**PI 16:0_20:3**

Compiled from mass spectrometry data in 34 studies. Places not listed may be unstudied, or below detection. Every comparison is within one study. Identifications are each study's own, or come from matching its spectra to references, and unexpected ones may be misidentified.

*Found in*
- blood plasma (Homo sapiens) | 5 studies
- blood plasma (Mus musculus) | 4 studies
- liver (Mus musculus) | 4 studies
- basal ganglia (Mus musculus) | 2 studies
- cerebellum (Mus musculus) | 2 studies
- cerebral cortex (Mus musculus) | 2 studies
- hippocampus (Mus musculus) | 2 studies
- hypothalamus (Mus musculus) | 2 studies
- medulla (Mus musculus) | 2 studies
- midbrain (Mus musculus) | 2 studies
- olfactory bulb (Mus musculus) | 2 studies
- pons (Mus musculus) | 2 studies
- thalamus (Mus musculus) | 2 studies
- right ventricle (Ovis aries) | 2 studies
- Abram cells (Canis lupus familiaris) | 1 study
- Bliley cells (Canis lupus familiaris) | 1 study
- CML10C2 cells (Canis lupus familiaris) | 1 study
- CMT12 cells (Canis lupus familiaris) | 1 study
- CMT27 cells (Canis lupus familiaris) | 1 study
- CTAC cells (Canis lupus familiaris) | 1 study
- D17 cells (Canis lupus familiaris) | 1 study
- DH82 cells (Canis lupus familiaris) | 1 study
- Gracie cells (Canis lupus familiaris) | 1 study
- HMPOS cells (Canis lupus familiaris) | 1 study
- Jones cells (Canis lupus familiaris) | 1 study
- McKinley cells (Canis lupus familiaris) | 1 study
- OSA8 cells (Canis lupus familiaris) | 1 study
- PARKS cells (Canis lupus familiaris) | 1 study
- SB cells (Canis lupus familiaris) | 1 study
- STSA-1 cells (Canis lupus familiaris) | 1 study
- Tyler1 cells (Canis lupus familiaris) | 1 study
- Tyler2 cells (Canis lupus familiaris) | 1 study
- Yamane cells (Canis lupus familiaris) | 1 study
- HEK293 cells (Homo sapiens) | 1 study
- tongue (Homo sapiens) | 1 study
- subcutaneous adipose tissue (Homo sapiens) | 1 study
- visceral adipose tissue (Homo sapiens) | 1 study
- A549 cells (Homo sapiens) | 1 study
- A549 cells (Homo sapiens with Rickettsia parkeri) | 1 study
- MDA-MB-231 cells (Homo sapiens) | 1 study
- U2OS cells (Homo sapiens) | 1 study
- MIA PaCa-2 cells (Homo sapiens) | 1 study
- Hep3B cells (Homo sapiens) | 1 study
- RCC4 cells (Homo sapiens) | 1 study
- HT-1080 cells (Homo sapiens) | 1 study
- kidney (Mus musculus) | 1 study
- testis (Mus musculus) | 1 study
- heart (Mus musculus) | 1 study
- NIH-3T3 cells (Mus musculus) | 1 study
- white adipose tissue (Mus musculus) | 1 study
- skeletal muscle (Mus musculus) | 1 study
- skin (Mus musculus) | 1 study
- lung airways (Mus musculus) | 1 study
- KPC cells (Mus musculus) | 1 study
- heart ventricle (Mus musculus) | 1 study
- CD8+ T cells (Mus musculus) | 1 study
- bone marrow-derived macrophages (Mus musculus) | 1 study
- spleen (Myotis lucifugus) | 1 study
- spleen (Myotis lucifugus with Pseudogymnoascus destructans) | 1 study

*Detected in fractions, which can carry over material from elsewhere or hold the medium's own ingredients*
- kidney cortex, mitochondria (Rattus norvegicus) | 1 study

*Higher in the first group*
- lauric acid-rich diet vs normal chow, both with vehicle — plasma of female mice with experimental autoimmune encephalomyelitis — 25x (n=9)
- LPS plus IFNγ vs untreated — bone marrow-derived macrophages from mice — 9.9x (n=4)
- valinomycin (6 h) vs DMSO vehicle — mouse NIH-3T3 fibroblasts — 3x (n=3)
- thapsigargin (6 h) vs DMSO vehicle — mouse NIH-3T3 fibroblasts — 2.2x (n=3)
- valinomycin (24 h) vs DMSO vehicle — mouse NIH-3T3 fibroblasts — 3.2x (n=3)
- thapsigargin (24 h) vs DMSO vehicle — mouse NIH-3T3 fibroblasts — 2.1x (n=3); this study has 2 more such comparisons
- Scd1-defective (Scd1 ab-2J) vs wild type — skin of 6-week-old male C57BL/6J mice — 1.8x (n=5)
- Fads2 knockout vs wild type — testis of 8-10 week old male C57BL/6J mice — 14x (n=3)
- caPI3K transgene (homozygous) vs non-transgenic, females — ventricles of approximately 20-week-old female FVB/N mice — 1.6x (n=12)

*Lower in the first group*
- high-fat diet for 10 weeks vs chow diet, both in adult mice — blood plasma of male C57BL/6 mice — 2.4x (n=10)
- alkylglycerol diet vs standard chow, in non-transgenic mice — blood plasma of 26-week-old female mice — 1.6x (n=11)
- alkylglycerol diet vs standard chow, in dilated cardiomyopathy — blood plasma of 26-week-old male mice — 1.6x (n=8)
- streptozotocin-induced diabetes (16 weeks) vs non-diabetic vehicle — blood plasma of adult male FVB/NJ mice — 2x (n=6)
- oleic acid (24 h) vs basal medium, in wild-type PNPLA3 cells — human Hep3B cells expressing wild-type PNPLA3 — 3.7x (n=12)
- oleic acid (24 h) vs basal medium, in PNPLA3(I148M) cells — human Hep3B cells expressing PNPLA3(I148M) — 3.9x (n=12)
- Fads2 knockout vs wild type — kidney of 8-10 week old male C57BL/6J mice — 1.6x (n=3)
- acute 1% CCl4 vs olive oil control — liver of adult male mice — 1.6x (n=6)
- serum-free medium (48 h) vs DMSO vehicle in serum-containing medium — mouse NIH-3T3 fibroblasts — 2x (n=3)
- Scd1-defective (Scd1 ab-2J) vs wild type — white abdominal fat of 6-week-old male C57BL/6J mice — 2x (n=5)